== Sus scrofa SCPEP1 (Carboxypeptidase) ==

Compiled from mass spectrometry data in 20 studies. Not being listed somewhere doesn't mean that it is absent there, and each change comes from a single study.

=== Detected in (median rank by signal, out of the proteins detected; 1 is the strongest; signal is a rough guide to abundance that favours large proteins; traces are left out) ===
• lung lower lobe — #540 of 3200 (1 study)
• lung — #720 of 4600 (1 study)
• lung upper lobe — #580 of 2900 (1 study)
• peripheral blood mononuclear cells — #780 of 2800 (1 study)
• pancreatic ductal organoids — #1300 of 8300 (1 study)
• lung — #1100 of 4200 (2 studies, 890 to 1200)
• airway leukocytes — #990 of 2400 (1 study)
• blood plasma — #670 of 1000 (1 study)
• kidney — #1300 of 3300 (1 study)
• glomerulus — #850 of 1400 (1 study)
• endometrium — #1700 of 5100 (1 study)
• liver — #1800 of 5600 (1 study)
• sperm — #1100 of 1800 (1 study)
• IPEC-J2 cells (Sus scrofa with Salmonella enterica) — #1300 of 2100 (1 study)
• IPEC-J2 cells — #1400 of 2000 (1 study)
• duodenum — #1900 of 3500 (1 study)
• right atrium — #2400 of 5200 (1 study)
• stomach pylorus — #1900 of 3000 (1 study)
• heart left ventricle — #2200 of 3500 (1 study)
• jejunum — #2300 of 3500 (1 study)
• left atrium — #2800 of 5200 (1 study)
• longissimus dorsi muscle — #3000 of 5100 (1 study)
• anterior pituitary cells — #3400 of 6400 (1 study)
• right ventricle — #3000 of 5000 (1 study)
• left ventricle — #3300 of 5000 (1 study)
• pituitary gland — #4300 of 6400 (1 study)
• pancreas — #4700 of 6900 (1 study)